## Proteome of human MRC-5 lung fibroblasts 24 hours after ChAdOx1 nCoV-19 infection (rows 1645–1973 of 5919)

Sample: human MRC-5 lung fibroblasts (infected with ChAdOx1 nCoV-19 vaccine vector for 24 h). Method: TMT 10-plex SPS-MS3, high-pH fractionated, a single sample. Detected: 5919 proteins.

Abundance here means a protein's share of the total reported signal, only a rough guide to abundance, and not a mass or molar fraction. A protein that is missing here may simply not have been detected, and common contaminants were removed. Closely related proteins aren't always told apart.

gene	protein_name	share (%)
ITPR1	Inositol 1,4,5-trisphosphate-gated calcium channel ITPR1	0.015
CTIF	CBP80/20-dependent translation initiation factor	0.015
TXNL1	Thioredoxin-like protein 1	0.015
CRAT	Carnitine O-acetyltransferase	0.015
TECR	Very-long-chain enoyl-CoA reductase	0.015
PNN	Pinin	0.015
MGAT1	Alpha-1,3-mannosyl-glycoprotein 2-beta-N-acetylglucosaminyltransferase	0.015
PSIP1	PC4 and SFRS1-interacting protein	0.015
ARHGAP10	Rho GTPase-activating protein 10	0.015
GIPC1	PDZ domain-containing protein GIPC1	0.015
TRIP4	Activating signal cointegrator 1	0.015
HABP4	Intracellular hyaluronan-binding protein 4	0.015
EIF4A2	Eukaryotic initiation factor 4A-II	0.015
GRN	Progranulin	0.015
NFASC	Neurofascin	0.015
ANKRD13A	Ankyrin repeat domain-containing protein 13A	0.015
GBP2	Guanylate-binding protein 2	0.015
PPP6R2	Serine/threonine-protein phosphatase 6 regulatory subunit 2	0.015
RABL6	Rab-like protein 6	0.015
PFDN2	Prefoldin subunit 2	0.015
ANKRD17	Ankyrin repeat domain-containing protein 17	0.015
GSTK1	Glutathione S-transferase kappa 1	0.015
DIS3	Exosome complex exonuclease RRP44	0.015
VPS4B	Vacuolar protein sorting-associated protein 4B	0.015
PIP4K2B	Phosphatidylinositol 5-phosphate 4-kinase type-2 beta	0.015
PPA2	Inorganic pyrophosphatase 2, mitochondrial	0.015
AIDA	Axin interactor, dorsalization-associated protein	0.015
FAM177A1	Protein FAM177A1	0.015
PDS5A	Sister chromatid cohesion protein PDS5 homolog A	0.015
TUBB2A	Tubulin beta-2A chain	0.015
F3	Tissue factor	0.015
TKFC	Triokinase/FMN cyclase	0.015
CCDC22	Coiled-coil domain-containing protein 22	0.015
TUBGCP2	Gamma-tubulin complex component 2	0.015
SLC1A5	Neutral amino acid transporter B(0)	0.015
PDHB	Pyruvate dehydrogenase E1 component subunit beta, mitochondrial	0.015
IKBKB	Inhibitor of nuclear factor kappa-B kinase subunit beta	0.015
NCLN	BOS complex subunit NCLN	0.015
MTA2	Metastasis-associated protein MTA2	0.015
STX12	Syntaxin-12	0.015
DHX16	Pre-mRNA-splicing factor ATP-dependent RNA helicase DHX16	0.015
ATP5PO	ATP synthase peripheral stalk subunit OSCP, mitochondrial	0.015
RRM2	Ribonucleoside-diphosphate reductase subunit M2	0.015
GNA13	Guanine nucleotide-binding protein subunit alpha-13	0.015
USP8	Ubiquitin carboxyl-terminal hydrolase 8	0.015
STAM2	Signal transducing adapter molecule 2	0.015
RTF1	RNA polymerase-associated protein RTF1 homolog	0.015
RPL35A	Large ribosomal subunit protein eL33	0.015
SLC25A20	Mitochondrial carnitine/acylcarnitine carrier protein	0.015
POFUT1	GDP-fucose protein O-fucosyltransferase 1	0.015
NHLRC2	NHL repeat-containing protein 2	0.015
SLC2A1	Solute carrier family 2, facilitated glucose transporter member 1	0.015
TP53I3	Quinone oxidoreductase PIG3	0.015
CIRBP	Cold-inducible RNA-binding protein	0.015
LGALS3BP	Galectin-3-binding protein	0.015
FHL3	Four and a half LIM domains protein 3	0.015
FADS2	Acyl-CoA 6-desaturase	0.015
RPL37A	Large ribosomal subunit protein eL43	0.015
MTCH2	Mitochondrial carrier homolog 2	0.015
UBE2M	NEDD8-conjugating enzyme Ubc12	0.015
LAP3	Cytosol aminopeptidase	0.015
COPS6	COP9 signalosome complex subunit 6	0.015
RILPL1	RILP-like protein 1	0.015
ACSS2	Acetyl-coenzyme A synthetase, cytoplasmic	0.015
WDFY3	WD repeat and FYVE domain-containing protein 3	0.015
RAE1	mRNA export factor RAE1	0.015
PDLIM2	PDZ and LIM domain protein 2	0.015
LRRC8A	Volume-regulated anion channel subunit LRRC8A	0.015
RUFY1	RUN and FYVE domain-containing protein 1	0.015
ERLEC1	Endoplasmic reticulum lectin 1	0.015
FIS1	Mitochondrial fission 1 protein	0.015
IMPA1	Inositol monophosphatase 1	0.015
CARS2	Probable cysteine--tRNA ligase, mitochondrial	0.015
MRPL44	Large ribosomal subunit protein mL44	0.015
MTAP	S-methyl-5'-thioadenosine phosphorylase	0.015
DNAJC10	DnaJ homolog subfamily C member 10	0.015
COL5A2	Collagen alpha-2(V) chain	0.015
MAP2K1	Dual specificity mitogen-activated protein kinase kinase 1	0.015
CRYZL1	Quinone oxidoreductase-like protein 1	0.015
NUDCD1	NudC domain-containing protein 1	0.015
RBBP7	Histone-binding protein RBBP7	0.015
RIGI	Antiviral innate immune response receptor RIG-I	0.015
RAPH1	Ras-associated and pleckstrin homology domains-containing protein 1	0.015
UBA7	Ubiquitin-like modifier-activating enzyme 7	0.015
AIMP2	Aminoacyl tRNA synthase complex-interacting multifunctional protein 2	0.015
ACOT2	Acyl-coenzyme A thioesterase 2, mitochondrial	0.015
PPIF	Peptidyl-prolyl cis-trans isomerase F, mitochondrial	0.015
NAA35	N-alpha-acetyltransferase 35, NatC auxiliary subunit	0.015
EPN1	Epsin-1	0.015
SNAP23	Synaptosomal-associated protein 23	0.015
TSN	Translin	0.015
PLBD2	Putative phospholipase B-like 2	0.015
SQSTM1	Sequestosome-1	0.015
ITGA11	Integrin alpha-11	0.015
COG5	Conserved oligomeric Golgi complex subunit 5	0.015
NAE1	NEDD8-activating enzyme E1 regulatory subunit	0.015
WBP11	WW domain-binding protein 11	0.015
CRIP2	Cysteine-rich protein 2	0.015
DNMBP	Dynamin-binding protein	0.015
TBC1D2B	TBC1 domain family member 2B	0.015
MYG1	MYG1 exonuclease	0.015
SF3B6	Splicing factor 3B subunit 6	0.015
MMS19	MMS19 nucleotide excision repair protein homolog	0.015
HNRNPH2	Heterogeneous nuclear ribonucleoprotein H2	0.015
AGRN	Agrin	0.015
PPP4R1	Serine/threonine-protein phosphatase 4 regulatory subunit 1	0.015
LEMD2	LEM domain-containing protein 2	0.015
CCN2	CCN family member 2	0.015
RMDN1	Regulator of microtubule dynamics protein 1	0.015
NAA10	N-alpha-acetyltransferase 10	0.015
LSS	Lanosterol synthase	0.015
MCTS1	Malignant T-cell-amplified sequence 1	0.015
EDF1	Endothelial differentiation-related factor 1	0.015
AASS	Alpha-aminoadipic semialdehyde synthase, mitochondrial	0.015
MSH2	DNA mismatch repair protein Msh2	0.015
ATP2C1	Calcium-transporting ATPase type 2C member 1	0.014
PPID	Peptidyl-prolyl cis-trans isomerase D	0.014
TIAL1	Nucleolysin TIAR	0.014
HMGB3	High mobility group protein B3	0.014
DSG2	Desmoglein-2	0.014
H2BC13	Histone H2B type 1-L	0.014
RAB18	Ras-related protein Rab-18	0.014
EMC3	ER membrane protein complex subunit 3	0.014
VAV2	Guanine nucleotide exchange factor VAV2	0.014
BAG6	Large proline-rich protein BAG6	0.014
SERF2	Small EDRK-rich factor 2	0.014
PSMB4	Proteasome subunit beta type-4	0.014
SBF1	Myotubularin-related protein 5	0.014
PGRMC2	Membrane-associated progesterone receptor component 2	0.014
RTCA	RNA 3'-terminal phosphate cyclase	0.014
PKD2	Polycystin-2	0.014
ANO1	Anoctamin-1	0.014
ACAD11	Acyl-CoA dehydrogenase family member 11	0.014
RCC2	Protein RCC2	0.014
UTP20	Small subunit processome component 20 homolog	0.014
GLRX	Glutaredoxin-1	0.014
AASDHPPT	L-aminoadipate-semialdehyde dehydrogenase-phosphopantetheinyl transferase	0.014
SNX5	Sorting nexin-5	0.014
EXOSC10	Exosome complex component 10	0.014
PPIH	Peptidyl-prolyl cis-trans isomerase H	0.014
REPS1	RalBP1-associated Eps domain-containing protein 1	0.014
NDUFA5	NADH dehydrogenase [ubiquinone] 1 alpha subcomplex subunit 5	0.014
TTC28	Tetratricopeptide repeat protein 28	0.014
STXBP5	Syntaxin-binding protein 5	0.014
MRPS9	Small ribosomal subunit protein uS9m	0.014
SFRP1	Secreted frizzled-related protein 1	0.014
CNPY3	Protein canopy homolog 3	0.014
RAB32	Ras-related protein Rab-32	0.014
HNRNPF	Heterogeneous nuclear ribonucleoprotein F	0.014
PYCR1	Pyrroline-5-carboxylate reductase 1, mitochondrial	0.014
CCN1	CCN family member 1	0.014
SRC	Proto-oncogene tyrosine-protein kinase Src	0.014
DDR2	Discoidin domain-containing receptor 2	0.014
ZC3H14	Zinc finger CCCH domain-containing protein 14	0.014
TBC1D8B	TBC1 domain family member 8B	0.014
EHBP1	EH domain-binding protein 1	0.014
OCIAD1	OCIA domain-containing protein 1	0.014
MAN2C1	Alpha-mannosidase 2C1	0.014
HMBS	Porphobilinogen deaminase	0.014
UBR5	E3 ubiquitin-protein ligase UBR5	0.014
PARP14	Protein mono-ADP-ribosyltransferase PARP14	0.014
MAPK7	Mitogen-activated protein kinase 7	0.014
NDUFAB1	Acyl carrier protein, mitochondrial	0.014
EIF2B4	Translation initiation factor eIF2B subunit delta	0.014
TOR1AIP2	Torsin-1A-interacting protein 2	0.014
RNF20	E3 ubiquitin-protein ligase BRE1A	0.014
POLDIP3	Polymerase delta-interacting protein 3	0.014
GTPBP1	GTP-binding protein 1	0.014
HPRT1	Hypoxanthine-guanine phosphoribosyltransferase	0.014
CD248	Endosialin	0.014
RIPOR1	Rho family-interacting cell polarization regulator 1	0.014
SIL1	Nucleotide exchange factor SIL1	0.014
ZMPSTE24	CAAX prenyl protease 1 homolog	0.014
WASHC1	WASH complex subunit 1	0.014
TFAM	Transcription factor A, mitochondrial	0.014
SFXN1	Sideroflexin-1	0.014
SNRPA	U1 small nuclear ribonucleoprotein A	0.014
PRKRA	Interferon-inducible double-stranded RNA-dependent protein kinase activator A	0.014
RSF1	Remodeling and spacing factor 1	0.014
SGPL1	Sphingosine-1-phosphate lyase 1	0.014
DDX47	Probable ATP-dependent RNA helicase DDX47	0.014
DYNC2H1	Cytoplasmic dynein 2 heavy chain 1	0.014
GEMIN4	Gem-associated protein 4	0.014
PREPL	Prolyl endopeptidase-like	0.014
VPS39	Vam6/Vps39-like protein	0.014
PLEKHA5	Pleckstrin homology domain-containing family A member 5	0.014
ATG3	Ubiquitin-like-conjugating enzyme ATG3	0.014
CRK	Adapter molecule crk	0.014
PRPF4	U4/U6 small nuclear ribonucleoprotein Prp4	0.014
HIBADH	3-hydroxyisobutyrate dehydrogenase, mitochondrial	0.014
CCS	Copper chaperone for superoxide dismutase	0.014
INPP1	Inositol polyphosphate 1-phosphatase	0.014
WASL	Actin nucleation-promoting factor WASL	0.014
NIPSNAP3A	Protein NipSnap homolog 3A	0.014
ARFIP1	Arfaptin-1	0.014
CNOT3	CCR4-NOT transcription complex subunit 3	0.014
UQCRFS1	Cytochrome b-c1 complex subunit Rieske, mitochondrial	0.013
GNPAT	Dihydroxyacetone phosphate acyltransferase	0.013
CRKL	Crk-like protein	0.013
ALG2	Alpha-1,3/1,6-mannosyltransferase ALG2	0.013
ACADSB	Short/branched chain specific acyl-CoA dehydrogenase, mitochondrial	0.013
TMEM87A	Transmembrane protein 87A	0.013
SLC8A1	Sodium/calcium exchanger 1	0.013
NUP88	Nuclear pore complex protein Nup88	0.013
SLC4A4	Electrogenic sodium bicarbonate cotransporter 1	0.013
WDR48	WD repeat-containing protein 48	0.013
HACD3	Very-long-chain (3R)-3-hydroxyacyl-CoA dehydratase 3	0.013
HRAS	GTPase HRas	0.013
PPP1R2	Protein phosphatase inhibitor 2	0.013
PYCR2	Pyrroline-5-carboxylate reductase 2	0.013
PPP6R3	Serine/threonine-protein phosphatase 6 regulatory subunit 3	0.013
AKAP11	A-kinase anchor protein 11	0.013
SRSF7	Serine/arginine-rich splicing factor 7	0.013
HEBP2	Heme-binding protein 2	0.013
ELAVL1	ELAV-like protein 1	0.013
CTR9	RNA polymerase-associated protein CTR9 homolog	0.013
PDCL3	Phosducin-like protein 3	0.013
ARFGEF2	Brefeldin A-inhibited guanine nucleotide-exchange protein 2	0.013
LIG3	DNA ligase 3	0.013
NCSTN	Nicastrin	0.013
ALDOC	Fructose-bisphosphate aldolase C	0.013
JPT2	Jupiter microtubule associated homolog 2	0.013
SLC25A5	ADP/ATP translocase 2	0.013
SNX29	Sorting nexin-29	0.013
NUCKS1	Nuclear ubiquitous casein and cyclin-dependent kinase substrate 1	0.013
RPL11	Large ribosomal subunit protein uL5	0.013
TPP1	Tripeptidyl-peptidase 1	0.013
NCDN	Neurochondrin	0.013
DNAJC2	DnaJ homolog subfamily C member 2	0.013
SORT1	Sortilin	0.013
TEX10	Testis-expressed protein 10	0.013
EIF3J	Eukaryotic translation initiation factor 3 subunit J	0.013
CRELD2	Protein disulfide isomerase CRELD2	0.013
MCFD2	Multiple coagulation factor deficiency protein 2	0.013
UBE2V2	Ubiquitin-conjugating enzyme E2 variant 2	0.013
STARD13	StAR-related lipid transfer protein 13	0.013
CTDP1	RNA polymerase II subunit A C-terminal domain phosphatase	0.013
SYNC	Syncoilin	0.013
PDE12	2',5'-phosphodiesterase 12	0.013
CDC42EP3	Cdc42 effector protein 3	0.013
TTN	Titin	0.013
PFAS	Phosphoribosylformylglycinamidine synthase	0.013
SMAD3	Mothers against decapentaplegic homolog 3	0.013
MRPS31	Small ribosomal subunit protein mS31	0.013
SRPK1	SRSF protein kinase 1	0.013
RAB11B	Ras-related protein Rab-11B	0.013
PDHX	Pyruvate dehydrogenase protein X component, mitochondrial	0.013
ZDHHC5	Palmitoyltransferase ZDHHC5	0.013
PRPF3	U4/U6 small nuclear ribonucleoprotein Prp3	0.013
MCM7	DNA replication licensing factor MCM7	0.013
PTPN13	Tyrosine-protein phosphatase non-receptor type 13	0.013
PCM1	Pericentriolar material 1 protein	0.013
EPN2	Epsin-2	0.013
TBC1D15	TBC1 domain family member 15	0.013
RAB23	Ras-related protein Rab-23	0.013
PCNP	PEST proteolytic signal-containing nuclear protein	0.013
APAF1	Apoptotic protease-activating factor 1	0.013
TMEM263	Transmembrane protein 263	0.013
ZC2HC1A	Zinc finger C2HC domain-containing protein 1A	0.013
PHKB	Phosphorylase b kinase regulatory subunit beta	0.013
CC2D1A	Coiled-coil and C2 domain-containing protein 1A	0.013
RRAGC	Ras-related GTP-binding protein C	0.013
CUX1	Protein CASP	0.013
STRIP1	Striatin-interacting protein 1	0.013
NNMT	Nicotinamide N-methyltransferase	0.013
KCTD12	BTB/POZ domain-containing protein KCTD12	0.013
ITGB3	Integrin beta-3	0.013
NUMB	Protein numb homolog	0.013
NFIX	Nuclear factor 1 X-type	0.013
SORBS3	Vinexin	0.013
SCARF2	Scavenger receptor class F member 2	0.013
NEK7	Serine/threonine-protein kinase Nek7	0.013
MEAK7	MTOR-associated protein MEAK7	0.013
HDAC1	Histone deacetylase 1	0.013
GAS6	Growth arrest-specific protein 6	0.013
CPSF1	Cleavage and polyadenylation specificity factor subunit 1	0.013
MRPS5	Small ribosomal subunit protein uS5m	0.013
UBA3	NEDD8-activating enzyme E1 catalytic subunit	0.013
ITGA5	Integrin alpha-5	0.013
LGMN	Legumain	0.013
RAD23A	UV excision repair protein RAD23 homolog A	0.013
ZRANB2	Zinc finger Ran-binding domain-containing protein 2	0.013
RDH11	Retinol dehydrogenase 11	0.013
CYB5A	Cytochrome b5	0.013
RABEP2	Rab GTPase-binding effector protein 2	0.013
NFKB1	Nuclear factor NF-kappa-B p105 subunit	0.013
CROT	Peroxisomal carnitine O-octanoyltransferase	0.013
VPS41	Vacuolar protein sorting-associated protein 41 homolog	0.013
MAPKAPK2	MAP kinase-activated protein kinase 2	0.013
ANKLE2	Ankyrin repeat and LEM domain-containing protein 2	0.013
SF1	Splicing factor 1	0.013
SLC35B2	Adenosine 3'-phospho 5'-phosphosulfate transporter 1	0.013
FAS	Tumor necrosis factor receptor superfamily member 6	0.013
PLD3	5'-3' exonuclease PLD3	0.013
NECAP2	Adaptin ear-binding coat-associated protein 2	0.013
RHOG	Rho-related GTP-binding protein RhoG	0.013
UBR2	E3 ubiquitin-protein ligase UBR2	0.013
STX4	Syntaxin-4	0.013
C11orf68	UPF0696 protein C11orf68	0.013
DHX38	Pre-mRNA-splicing factor ATP-dependent RNA helicase PRP16	0.013
SERPINE2	Glia-derived nexin	0.013
KIF1B	Kinesin-like protein KIF1B	0.013
UBE2K	Ubiquitin-conjugating enzyme E2 K	0.013
MCM5	DNA replication licensing factor MCM5	0.013
TBC1D24	TBC1 domain family member 24	0.013
ACTR10	Actin-related protein 10	0.013
MAGOHB	Protein mago nashi homolog 2	0.013
SLC12A2	Solute carrier family 12 member 2	0.013
GIT1	ARF GTPase-activating protein GIT1	0.013
STAMBPL1	AMSH-like protease	0.013
ASCC2	Activating signal cointegrator 1 complex subunit 2	0.013
MPP1	55 kDa erythrocyte membrane protein	0.013
CASP4	Caspase-4	0.013
SLTM	SAFB-like transcription modulator	0.012
PTPN14	Tyrosine-protein phosphatase non-receptor type 14	0.012
DTYMK	Thymidylate kinase	0.012
TOM1	Target of Myb1 membrane trafficking protein	0.012
LYAR	Cell growth-regulating nucleolar protein	0.012
MPST	3-mercaptopyruvate sulfurtransferase	0.012
PPP1R7	Protein phosphatase 1 regulatory subunit 7	0.012
MAPRE2	Microtubule-associated protein RP/EB family member 2	0.012
EDIL3	EGF-like repeat and discoidin I-like domain-containing protein 3	0.012
HSD17B2	17-beta-hydroxysteroid dehydrogenase type 2	0.012
ARMC1	Armadillo repeat-containing protein 1	0.012
ABHD10	Palmitoyl-protein thioesterase ABHD10, mitochondrial	0.012
MRPL39	Large ribosomal subunit protein mL39	0.012
TRMT10C	tRNA methyltransferase 10 homolog C	0.012
MTPN	Myotrophin	0.012
TCIRG1	V-type proton ATPase 116 kDa subunit a 3	0.012